# PLEOSDRAFT_1112875 40S ribosomal protein S23 in Pleurotus ostreatus

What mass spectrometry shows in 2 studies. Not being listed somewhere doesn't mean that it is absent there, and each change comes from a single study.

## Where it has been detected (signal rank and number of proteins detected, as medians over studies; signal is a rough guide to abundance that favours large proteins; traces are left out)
  cultured cells | rank 92 of 3500 (2 studies, 79 to 100)

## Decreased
  xylose only vs glucose only as carbon source [Pleurotus ostreatus mycelium grown in submerged culture]: 2.4x (n=2)
  70% glucose/30% xylose vs glucose only as carbon source [Pleurotus ostreatus mycelium grown in submerged culture]: 1.6x (n=2)
  30% glucose/70% xylose vs glucose only as carbon source [Pleurotus ostreatus mycelium grown in submerged culture]: 1.8x (n=2)